## Ovis aries JEQ12_012711 (Actin-related protein 2/3 complex subunit)

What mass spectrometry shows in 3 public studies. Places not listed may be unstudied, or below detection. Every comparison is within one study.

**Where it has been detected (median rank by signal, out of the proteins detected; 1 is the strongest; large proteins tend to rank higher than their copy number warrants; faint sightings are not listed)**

• lymphatic muscle cells | #360 of 770 (1 study)
• liver | #1400 of 4800 (1 study)

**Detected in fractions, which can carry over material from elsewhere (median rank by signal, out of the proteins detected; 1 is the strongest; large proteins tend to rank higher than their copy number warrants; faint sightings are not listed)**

• amniotic epithelial cells, culture medium | #510 of 2400 (1 study)
• amniotic epithelial cells, microvesicle-depleted culture medium | #600 of 2100 (1 study)